COPS9, COP9 signalosome complex subunit 9 in Homo sapiens

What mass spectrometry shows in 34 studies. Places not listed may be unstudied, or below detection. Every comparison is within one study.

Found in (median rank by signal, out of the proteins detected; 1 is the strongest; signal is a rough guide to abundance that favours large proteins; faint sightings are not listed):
Huh7 cells (Homo sapiens with Dengue virus) [no. 400 of 1800 (1 study)]
BEAS-2B cells [no. 520 of 2500 (1 study)]
synovial fibroblasts [no. 700 of 2200 (1 study)]
iPSC-derived macrophages [no. 1600 of 9100 (1 study)]
Huh7 cells (Homo sapiens with Zika virus) [no. 830 of 1800 (1 study)]
bile duct [no. 1500 of 4600 (1 study)]
Huh7 cells (Homo sapiens with Poliovirus) [no. 1200 of 1800 (1 study)]
AMO-1 cells [no. 2000 of 5300 (1 study)]
A2780 cells [no. 1300 of 2200 (1 study)]
BeWo b30 cells [no. 2000 of 4000 (1 study)]
intestinal epithelial cell monolayers [no. 2900 of 5500 (1 study)]
ERα-CALUX cells [no. 2800 of 4700 (1 study)]
MM.1S cells [no. 3100 of 5400 (1 study)]
Huh7 xenograft tumor (Homo sapiens with Mus musculus) [no. 2800 of 4400 (1 study)]
HFFF-TERT fibroblasts (Homo sapiens with human cytomegalovirus) [no. 3200 of 5800 (1 study)]
HEK293T cells [no. 3500 of 6700 (6 studies, 840 to 4700)]
Ramos cells [no. 2900 of 4500 (1 study)]
fibroblasts (Homo sapiens with human cytomegalovirus) [no. 4600 of 6600 (1 study)]
urothelial cells [no. 5000 of 7500 (1 study)]
HMC3 cells [no. 5500 of 8200 (1 study)]
lentoid bodies [no. 5800 of 8700 (1 study)]

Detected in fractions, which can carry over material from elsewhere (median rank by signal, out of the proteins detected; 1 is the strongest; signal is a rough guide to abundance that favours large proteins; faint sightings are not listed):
neuroblastoma xenograft, plasma membrane [no. 390 of 4400 (1 study)]

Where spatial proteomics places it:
mitochondrion (UniProt gives nucleus and cytoplasm) [NCI-H1975 cells, NCI-H2009 cells]
cytosol [HEK293 cells]

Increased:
human iPSC-derived cardiomyocytes | day 60 vs day 5 of maturation, wild type | 14x (n=3)
human MCF7 breast cancer cells | long-term estrogen-deprived (LTED) vs parental, both serum-starved and unstimulated | 3.5x (n=3)
human U-2 OS osteosarcoma cells | IFN-γ (24 h) vs untreated control at 24 h | quantified only in IFN-γ 24 h (n=3)

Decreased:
migrasomes purified from human 786-O renal carcinoma cells | ITM2B knockdown vs control | 2.5x (n=3)
human DLD-1 colorectal cancer cells | WEHI-092 (10 µM, 6 h) vs DMSO | 2.8x (n=5)
human HEK293T cells | MG132 vs DMSO in complete medium | 2.3x (n=4)
human HEK293T cells | MLN4924 vs DMSO in complete medium | 3.1x (n=4)
human HEK293T cells | MG132 vs DMSO in cysteine-free medium | 2.1x (n=4)

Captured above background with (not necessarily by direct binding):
BioID streptavidin pull-downs of BirA*-ARGLU1 from human Flp-In T-REx 293 cells vs streptavidin pull-downs of BirA* control from human Flp-In T-REx 293 cells | BirA*-ARGLU1 pull-down vs BirA* alone, both vehicle-treated | quantified only in ARGLU1 vehicle (n=2)
Strep-Tactin pull-downs from human HEK293T cell lysate | H1.2 pull-down vs empty beads | quantified only in H1.2 (n=3)

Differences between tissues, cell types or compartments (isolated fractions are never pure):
human neural stem cells | nucleus vs cytosol | 2.7x lower (n=4)
Homo sapiens | ductal organoids vs exocrine tissue | 5.7x lower (n=2)